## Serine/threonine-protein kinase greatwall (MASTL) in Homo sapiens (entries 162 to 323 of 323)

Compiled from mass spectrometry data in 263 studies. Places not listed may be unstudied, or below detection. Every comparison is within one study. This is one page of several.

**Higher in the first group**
- venetoclax-azacitidine resistant subline vs parental, in human HL-60 acute myeloid leukemia cells: 2.1× (n=4)
- NCGC-6782 (1 µM, 24 h) vs DMSO, in human HT-1080 cells: 1.7× (n=4)
- 6 h (S phase) vs 0 h after release from palbociclib arrest, in human hTERT-RPE-1 cells synchronised with palbociclib: 2× (n=2)
- 10 h (G2) vs 0 h after release from palbociclib arrest, in human hTERT-RPE-1 cells synchronised with palbociclib: 2.4× (n=2)
- 15 h (M/early G1) vs 0 h after release from palbociclib arrest, in human hTERT-RPE-1 cells synchronised with palbociclib: 2.6× (n=2)
- day 60 vs day 5 of maturation, wild type, in human iPSC-derived cardiomyocytes: 5.3× (n=3)
- day 60 vs day 5 of maturation, cTnC D65A mutant, in human iPSC-derived cardiomyocytes: 4× (n=3)
- passage 0 vs day 17 of differentiation, in human induced pluripotent stem cells differentiated into keratinocytes in culture: 1.9× (n=5)
- day 1 vs day 0 of doxycycline-induced NGN3 differentiation, in human NGN3-inducible iPSC-derived neurons (NGN3m line) differentiated in culture: 2.3× (n=3)
- pitavastatin plus GGPP vs pitavastatin alone, in BRAF-inhibitor resistant cells, in human K029A melanoma cells: 1.4× (n=3)
- squamous cell carcinoma vs adenocarcinoma, in early-stage non-small cell lung cancer tumours: 1.4× (n=32)
- large cell carcinoma vs adenocarcinoma, in early-stage non-small cell lung cancer tumours: 1.5× (n=22)
- large cell neuroendocrine carcinoma vs adenocarcinoma, in early-stage non-small cell lung cancer tumours: 1.4× (n=10)
- doxycycline-induced expanded PABPN1 (Ala16) vs vehicle, in cytosolic fraction of human MB135 myoblasts with inducible PABPN1 Ala16: 2.3× (n=3)
- 5 uM brequinar (24 h) vs DMSO, in human PaTu-8902 pancreatic cancer cells: 1.3× (n=3)
- 500 nM brequinar (7 days) vs DMSO, in human PaTu-8902 pancreatic cancer cells: 1.6× (n=3)
- 5 uM brequinar (7 days) vs DMSO, in human PaTu-8902 pancreatic cancer cells: 2.6× (n=3)
- 500 nM decitabine vs untreated, in human SKOV3-IP1 ovarian cancer cells: 2.9× (n=3)
- interferon alpha (10 ng/mL, 16 h) vs untreated, in human THP-1 monocytic cells: 1.7× (n=3)
- tRNALeu(TAA) transfection vs no tRNA, both with 100 nM camptothecin, in human TOV-112D ovarian cancer cells treated with transfection reagent: 1.7× (n=3)

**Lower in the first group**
- 6 Gy irradiation (48 h) vs untreated, in PBRM1 knockout cells, in human 1BR3-hTERT immortalized fibroblasts: 4× (n=2)
- vemurafenib (24 h) vs untreated, in human A375 melanoma cells: quantified only in untreated (n=3)
- riboflavin-deficient vs 1 µM riboflavin medium, 144 h, in human A375 melanoma cells: 1.8× (n=5)
- dexamethasone (1 µM, 48 h) vs untreated, in human A549 lung adenocarcinoma cells: 4.5× (n=4)
- cisplatin vs dimethylformamide vehicle, in human A549 lung carcinoma cells: 2.5× (n=5)
- LPS (24 h) vs untreated, in differentiated polarized monolayers of human ARPE-19 cells: 1.5× (n=3)
- 20 µM E2 vs untreated, in human BT474 breast cancer cells: 1.7× (n=4)
- cortical organoids (IDMA medium) vs undifferentiated iPSCs, in 10-week cortical organoids differentiated from human induced pluripotent stem cells vs human induced pluripotent stem cells (UCLiOO017-A-1 line): quantified only in iPSC (n=3)
- Toxoplasma gondii infection vs uninfected, in cultured human cells: quantified only in uninfected (n=6)
- FBL knockdown vs scrambled control, 96 h, in cultured human cells: 1.4× (n=3)
- menadione vs untreated, in human DU145 prostate cancer cells: 2.1× (n=4)
- embryoid body differentiation vs undifferentiated stem cells, in embryoid bodies differentiated from human HS980 embryonic stem cells vs human HS980 embryonic stem cells: 1.5× (n=3)
- orthochromatic stage vs polychromatophilic stage, in FACS-sorted erythroid cells from in vitro differentiation of human CD34+ hematopoietic stem and progenitor cells: 3× (n=4)
- 5 µM FRB44 vs untreated, in patient-derived GNS166 glioma stem cells cultured as adherent neural stem cell cultures: 4.7× (n=4)
- YRDC knockdown vs control knockdown, both in high threonine medium, in human GSC456 glioblastoma stem cells: 2.5× (n=4)
- auxin-induced UPF1 depletion (24 h) vs DMSO, in human HCT116 cells with auxin-inducible degron-tagged UPF1: 1.6× (n=4)
- narciclasine (24 h) vs DMSO, in human HMC3 microglial cells: 1.7× (n=3)
- Torin2 (24 h) vs DMSO, in human HMC3 microglial cells: 1.8× (n=3)
- replicative senescent vs proliferative, in NP-40-insoluble fraction of human IMR90 lung fibroblasts: 2.7× (n=4)
- replicative senescent vs proliferative, both ATP-supplemented, in NP-40-insoluble fraction of human IMR90 lung fibroblasts: 2.7× (n=4)
- replicative senescent vs proliferative, in NP-40-soluble fraction of human IMR90 lung fibroblasts: 2.4× (n=4)
- replicative senescent vs proliferative, both ATP-supplemented, in NP-40-soluble fraction of human IMR90 lung fibroblasts: 1.9× (n=4)
- replicative senescent vs proliferative, in total lysate of human IMR90 lung fibroblasts: 2.6× (n=4)
- Inflachromene (5 days) vs untreated, in proliferative early-passage human IMR90 lung fibroblasts: quantified only in untreated (n=3)
- DMAG-17 (3 days) vs untreated, in proliferative early-passage human IMR90 lung fibroblasts: 7.8× (n=3)
- serum starvation (0.01% FBS, 1 day) vs complete medium, in proliferative early-passage human IMR90 lung fibroblasts: 6.1× (n=3)
- hydrogen peroxide (2 h, lysed 24 h later) vs untreated, in proliferative early-passage human IMR90 lung fibroblasts: 3.1× (n=3)
- replicative senescence vs proliferative cells, in human IMR90 lung fibroblasts: 2.4× (n=4)
- Ngn2-induced neurons (18 days) vs hiPSCs, in human hiPSC-derived Ngn2-induced neurons vs human hiPSCs: 14× (n=2)
- day 4 vs day 0 of neuronal differentiation, in H9 human embryonic stem cells differentiating into induced neurons by NGN2 induction: 2.6× (n=2)
- day 6 vs day 0 of neuronal differentiation, in H9 human embryonic stem cells differentiating into induced neurons by NGN2 induction: 2.7× (n=2)
- day 8 vs day 0 of neuronal differentiation, in H9 human embryonic stem cells differentiating into induced neurons by NGN2 induction: 3.9× (n=2)
- day 10 vs day 0 of neuronal differentiation, in H9 human embryonic stem cells differentiating into induced neurons by NGN2 induction: 3.2× (n=2)
- day 12 vs day 0 of neuronal differentiation, in H9 human embryonic stem cells differentiating into induced neurons by NGN2 induction: 3.8× (n=2)
- day 7 of neuronal induction vs undifferentiated iPSCs, in human iPSC-derived cells carrying doxycycline-inducible NGN2, cultured feeder-free: quantified only in iPSC (n=3)
- day 14 of neuronal induction vs undifferentiated iPSCs, in human iPSC-derived cells carrying doxycycline-inducible NGN2, cultured feeder-free: 8.7× (n=3)
- iPSC-derived endothelial cells (day 21) vs undifferentiated iPSCs, in human iPSC-derived endothelial cells vs human induced pluripotent stem cells: 16× (n=3)
- day 17 of differentiation vs day 0, in human induced pluripotent stem cells differentiated into keratinocytes in culture: 4× (n=5)
- day 3 of neuronal differentiation vs undifferentiated iPSCs, in human KOLF2.1J iPSCs differentiated into neurons in culture: 2.3× (n=5)
- day 7 of neuronal differentiation vs undifferentiated iPSCs, in human KOLF2.1J iPSCs differentiated into neurons in culture: 31× (n=5)
- day 10 of neuronal differentiation vs undifferentiated iPSCs, in human KOLF2.1J iPSCs differentiated into neurons in culture: quantified only in day 0 (n=5)
- day 21 of neuronal differentiation vs undifferentiated iPSCs, in human KOLF2.1J iPSCs differentiated into neurons in culture: quantified only in day 0 (n=5)
- day 28 of neuronal differentiation vs undifferentiated iPSCs, in human KOLF2.1J iPSCs differentiated into neurons in culture: quantified only in day 0 (n=5)
- day 5 vs day 0 of doxycycline-induced NGN3 differentiation, in human NGN3-inducible iPSC-derived neurons (NGN3m line) differentiated in culture: quantified only in Day 0 (n=3)
- day 5 vs day 3 of doxycycline-induced NGN3 differentiation, in human NGN3-inducible iPSC-derived neurons (NGN3m line) differentiated in culture: quantified only in Day 3 (n=3)
- day 4 of differentiation vs day 0 iPSCs, in human Ff-I01 iPSCs differentiated into hepatocyte-like cells in 2D culture: 2.4× (n=2)
- day 7 of differentiation vs day 0 iPSCs, in human Ff-I01 iPSCs differentiated into hepatocyte-like cells in 2D culture: 2.9× (n=3)
- day 9 of differentiation vs day 0 iPSCs, in human Ff-I01 iPSCs differentiated into hepatocyte-like cells in 2D culture: 2.8× (n=3)
- day 11 of differentiation vs day 0 iPSCs, in human Ff-I01 iPSCs differentiated into hepatocyte-like cells in 2D culture: 5.3× (n=3); this study has 3 more such comparisons
- pitavastatin (24 h) vs DMSO, in BRAF-inhibitor resistant cells, in human K029A melanoma cells: 1.4× (n=3)
- differentiation day 1 (24 h) vs proliferating myoblasts (day -1), in immortalized human KM155C25 skeletal muscle satellite cells: 1.8× (n=3)
- differentiation day 2 (48 h) vs proliferating myoblasts (day -1), in immortalized human KM155C25 skeletal muscle satellite cells: 2.4× (n=3)
- differentiation day 3 (72 h) vs proliferating myoblasts (day -1), in immortalized human KM155C25 skeletal muscle satellite cells: 2.6× (n=3)
- differentiation day 4 (96 h) vs proliferating myoblasts (day -1), in immortalized human KM155C25 skeletal muscle satellite cells: 2.6× (n=3)
- MALAT1 knockdown vs negative control, in human LM3 hepatocellular carcinoma cells: 2.2× (n=3)
- 10 nM R1881 vs ethanol vehicle, in human LNCaP cells grown in charcoal-stripped serum medium: quantified only in vehicle (n=3)
- compound T (48 h) vs DMSO, in human LNCaP cells: 1.8× (n=3)
- long-term estrogen deprivation vs parental regular medium, in human MCF7 breast cancer cells: 1.6× (n=3)
- palbociclib (7 days) vs DMSO, in serum-containing medium, in human MDA-MB-231 breast cancer cells: 2.3× (n=2)
- palbociclib (7 days) vs DMSO, serum-free medium for the last 24 h, in human MDA-MB-231 breast cancer cells: 2.3× (n=3)
- JPH203 vs untreated, in human MIA PaCa-2 pancreatic cancer cells: 1.7× (n=3)
- palbociclib (24 h) vs DMSO, in human MM.1S multiple myeloma cells: 1.7× (n=2)
- YKL-06-102 (24 h) vs DMSO, in human MM.1S multiple myeloma cells: 1.5× (n=2)
- dexamethasone vs solvent control, in human MM1.S multiple myeloma cells: 1.7× (n=4)
- E14 (1 µM, 18 h) vs DMSO, in human MM.1S multiple myeloma cells: 1.7× (n=4)
- IFN-γ (48 h) vs no IFN-γ, both with PTP4A1 siRNA, in human NCI-H1944 lung adenocarcinoma cells: 1.5× (n=3)
- DOT1L inhibitor plus EZH2 inhibitor vs DMSO, in human OCI-Ly18 diffuse large B cell lymphoma cells: 1.8× (n=4)
- doxycycline-induced CDS2 knockout vs DMSO vehicle, in human OMM2.5 uveal melanoma cells expressing Cas9 with a doxycycline-inducible CDS2 sgRNA: 2.8× (n=3)
- RMC-7977 (24 h) vs DMSO, in human PANC-1 pancreatic cancer cells: 1.7× (n=3)
- RMC-7977 (168 h) vs DMSO, in human PANC-1 pancreatic cancer cells: 2.3× (n=3)
- day 59 duct-like organoids vs day 13 pancreatic progenitors, in pancreatic cells differentiated in vitro from human embryonic stem cell line HUES8: 2.2× (n=3)
- compound T (48 h) vs DMSO, in human PC3 cells: 2.1× (n=3)
- FT671 vs DMSO, undifferentiated, in human SH-SY5Y neuroblastoma cells: 3.2× (n=3)
- differentiation for 10 days vs undifferentiated, wild type, in human SH-SY5Y neuroblastoma cells: quantified only in WT undifferentiated (n=3)
- 8 days vs 0 min of differentiation, in human pluripotent stem cells differentiating into cerebral organoids: 1.5× (n=4)
- Nutlin-3a (24 h) vs DMSO, in parental cells, in human U2OS osteosarcoma cells: 2× (n=10)
- Nutlin-3a (24 h) vs DMSO, in RFX7 knock-out cells, in human U2OS osteosarcoma cells: 2.3× (n=10)
- EL133 vs DMSO, in human U2OS cells: 1.8× (n=4)
- 100 mM ethanol for 48 h vs untreated, in human VL-17A cells (HepG2 derivative overexpressing alcohol dehydrogenase and CYP2E1): 2.1× (n=5)
- aging vs control, in human WI-38 fibroblast cells: 20×

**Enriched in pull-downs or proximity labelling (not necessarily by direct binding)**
- BirA*-TLK2 pull-down vs BirA* alone, in streptavidin pull-downs of biotinylated proteins from human AD-293 cells transiently expressing BirA* fusions, grown with biotin: 4.7× (n=9)
- StcE E447D pull-down vs unenriched lysate, in StcE E447D mucin pull-downs from human Capan-2 pancreatic cancer cell lysate vs human Capan-2 pancreatic cancer cell lysate: 12× (n=3)
- PLK1-3HA pull-down vs control pull-down, in anti-HA pull-downs from human cultured cells arrested in mitosis with nocodazole and treated with BI-2536: 8.8× (n=6)
- METTL3-BirA* (C-terminal) pull-down vs BirA* alone, in streptavidin BioID pull-downs from human HEK293 T-REx Flp-In cells: 3× (n=4)
- METTL3-BirA* (C-terminal) pull-down vs NLS-BirA*, in streptavidin BioID pull-downs from human HEK293 T-REx Flp-In cells: 2.3× (n=4)
- TurboID-PARP7 pull-down vs parental cells without TurboID, in streptavidin pull-downs of biotinylated proteins from human HAP1 cells: quantified only in TurboID-PARP7 (n=3)
- BirA*Flag-tLT330 pull-down vs BirA*Flag alone, in streptavidin pull-downs from human HEK293 cells: 3.3× (n=3)
- GFP-TRIB3 pull-down vs GFP alone, in anti-GFP pull-downs from human HEK293T cells transiently expressing GFP-fusion proteins: 7.2× (n=3)
- GFP-TRIB3 N-terminal deletion pull-down vs GFP alone, in anti-GFP pull-downs from human HEK293T cells transiently expressing GFP-fusion proteins: 7.3× (n=3)
- GFP-TRIB3 C-terminal deletion pull-down vs GFP alone, in anti-GFP pull-downs from human HEK293T cells transiently expressing GFP-fusion proteins: 10× (n=3)
- XO44 probe pull-down vs no-probe control, in XO44 probe pull-downs from human HEK293T cells: quantified only in Probe only (n=2)
- XO44 probe vs no probe, in XO44 kinase-probe pull-downs from human HEK293T cells: quantified only in probe only (n=2)
- ZNF746 miniTurbo pull-down (DMSO) vs NLS-miniTurbo control, in streptavidin pull-downs of biotinylated proteins from human HEK293T cells expressing miniTurbo fusions: quantified only in ZNF746 DMSO (n=3)
- XO44 probe vs no-probe vehicle, in XO44 probe pull-downs from human MV4-11 cells: quantified only in Probe only (n=2)
- XO44 probe vs no probe, in XO44 probe pull-downs from human MV4-11 cells: quantified only in Probe only (n=2)
- 1 µM XO44 probe vs no probe (DMSO only), in XO44 probe pull-downs from human MV4-11 cells: quantified only in Probe only (n=2)
- C/EBPα p42-BirA vs BirA alone, in neutravidin pull-downs of biotinylated proteins from human NB4 cells expressing BirA ligase: 3× (n=8)
- myc-BirA*-TLE1 proximity labelling vs myc-BirA* alone, in streptavidin pull-downs from human U2OS cells expressing myc-BirA* constructs: 3.2× (n=2)
- myc-BirA*-TLE3 proximity labelling vs myc-BirA* alone, in streptavidin pull-downs from human U2OS cells expressing myc-BirA* constructs: 7.4× (n=2)

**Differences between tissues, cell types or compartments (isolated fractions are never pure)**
- fibroblasts vs iPSCs, in Homo sapiens: 2.2× lower (n=3)
- foreskin fibroblasts vs H9 embryonic stem cells, in Homo sapiens: 1.7× lower (n=3)
- foreskin fibroblasts vs HS980 embryonic stem cells, in Homo sapiens: 2× lower (n=3)
- nuclear fraction vs cytoplasmic fraction, in Homo sapiens HEK293F cells: 4.1× higher (n=4)
- microsomes vs cell lysate, in human HEK293T cells expressing cleavable epitope-tagged REEP5: 1.5× lower (n=3)
- HT-29 cells vs iPSCs, in Homo sapiens: 2× lower (n=3)
- nucleus vs whole cell input, in human neural stem cells: 2.6× lower (n=4)
- nucleus vs cytosol, in human neural stem cells: 3.4× lower (n=4)
- RKO cells vs iPSCs, in Homo sapiens: 1.3× lower (n=3)

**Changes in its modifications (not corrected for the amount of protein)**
- S370 phosphorylation (Q96GX5): hypoxia and glucose deprivation vs normoxia and glucose-replete, in human 5637 bladder cancer cells: 2.3× lower (n=3)
- S370 phosphorylation (Q96GX5): MRTX1257 (24 h) vs DMSO, in human MIA PaCa-2 pancreatic cancer cells: 1.5× lower (n=4)
- S370 phosphorylation (Q96GX5): DYRK1A(WT)-SFB overexpression vs parental, in human RPE-1 retinal pigment epithelial cells: 2× lower (n=4)
- S370 phosphorylation (Q96GX5): kinase-dead DYRK1A(K188R)-SFB vs wild-type DYRK1A-SFB overexpression, in human RPE-1 retinal pigment epithelial cells: 1.9× higher (n=4)
- S370 phosphorylation (Q96GX5): 4 days vs 0 min of differentiation, in human pluripotent stem cells differentiating into cerebral organoids: 1.5× lower (n=4)
- S370 phosphorylation (Q96GX5): 8 days vs 0 min of differentiation, in human pluripotent stem cells differentiating into cerebral organoids: 1.9× lower (n=4)
- S370 phosphorylation (Q96GX5): MRTX1257 (72 h) vs DMSO, in human SW837 colorectal cancer cells: 1.3× lower (n=4)
- S452 phosphorylation (Q96GX5): 30 min anti-IgM stimulation vs unstimulated, both with DMSO solvent, in human BL-2 Burkitt lymphoma cells: 1.9× lower (n=2)
- S452 phosphorylation (Q96GX5): brigatinib (2.5 µM, 24 h) vs untreated, in human OVCAR-8 ovarian cancer cells: 1.5× higher (n=3)
- S453 phosphorylation (Q96GX5): 30 min anti-IgM stimulation vs unstimulated, both with DMSO solvent, in human BL-2 Burkitt lymphoma cells: 1.5× lower (n=2)
- S453 phosphorylation (Q96GX5): MRTX1257 (24 h) vs DMSO, in human NCI-H358 lung cancer cells: 1.4× lower (n=4)
- S453 phosphorylation (Q96GX5): Salmonella infection (30 min) vs uninfected, in human HCT116 cells: 1.9× lower (n=3)
- S453 phosphorylation (Q96GX5): MRTX1257 (24 h) vs DMSO, in human MIA PaCa-2 pancreatic cancer cells: 2.7× lower (n=4)
- S453 phosphorylation (Q96GX5): 10% serum (10 min) vs untreated, in human ML-1 cells: 2.1× lower (n=4)
- S453 phosphorylation (Q96GX5): brigatinib (2.5 µM, 24 h) vs untreated, in human OVCAR-8 ovarian cancer cells: 1.5× higher (n=3)
- S453 phosphorylation (Q96GX5): copanlisib (24 h) vs vehicle control (24 h), in human pancreatic ductal adenocarcinoma cells: 1.8× lower (n=3)
- S453 phosphorylation (Q96GX5): copanlisib plus subasumstat (24 h) vs vehicle control (24 h), in human pancreatic ductal adenocarcinoma cells: 1.7× lower (n=3)
- S453 phosphorylation (Q96GX5): LB-100 (4 µM, 12 h) vs untreated, in human SW-480 colorectal adenocarcinoma cells: 1.8× higher (n=4)
- S453 phosphorylation (Q96GX5): MRTX1257 (24 h) vs DMSO, in human SW837 colorectal cancer cells: 1.4× lower (n=4)
- S453 phosphorylation (Q96GX5): 10 µM ALGERNON (72 h) vs untreated, in human U251 glioblastoma cells: 2.9× higher (n=4)
- S453 phosphorylation (Q96GX5): ionizing irradiation vs untreated, RNA-Bee lysis, in human U2OS osteosarcoma cells: 2.4× lower (n=3)
- S512 phosphorylation (Q96GX5): 10% serum (10 min) vs untreated, in human cardiac myocytes (HCM) in culture: 5.9× higher (n=4)
- S512 phosphorylation (Q96GX5): 4 days vs 0 min of differentiation, in human pluripotent stem cells differentiating into cerebral organoids: 1.5× lower (n=4)
- S512 phosphorylation (Q96GX5): 8 days vs 0 min of differentiation, in human pluripotent stem cells differentiating into cerebral organoids: 2× lower (n=4)
- S598 phosphorylation (Q96GX5): vvDD-IL2 vaccinia virus infection vs mock, in human PANC-1 pancreatic carcinoma cells: 1.4× lower (n=4)
- S598 phosphorylation (Q96GX5): MRTX1257 (24 h) vs DMSO, in human SW837 colorectal cancer cells: 1.3× lower (n=4)
- S598 phosphorylation (Q96GX5): MRTX1257 (72 h) vs DMSO, in human SW837 colorectal cancer cells: 2× lower (n=4)
- T207 and/or T222 phosphorylation (Q96GX5): 10 µM ALGERNON (72 h) vs untreated, in human U251 glioblastoma cells: 2.1× higher (n=4)
- T519 phosphorylation (Q96GX5): 30 min anti-IgM stimulation vs unstimulated, both with DMSO solvent, in human BL-2 Burkitt lymphoma cells: 1.3× lower (n=2)
- T519 phosphorylation (Q96GX5): 10% serum (10 min) vs untreated, in human BT-474 cells: 1.6× lower (n=4)
- T519 phosphorylation (Q96GX5): 10% serum (10 min) vs untreated, in human DLD-1 cells: 1.9× lower (n=4)
- T519 phosphorylation (Q96GX5): brigatinib (2.5 µM, 24 h) vs untreated, in human OVCAR-8 ovarian cancer cells: 1.6× higher (n=3)
- T519 phosphorylation (Q96GX5): vvDD-IL2 vaccinia virus infection vs mock, in human PANC-1 pancreatic carcinoma cells: 1.7× lower (n=4)
- T519 phosphorylation (Q96GX5): 4 days vs 0 min of differentiation, in human pluripotent stem cells differentiating into cerebral organoids: 1.9× lower (n=4)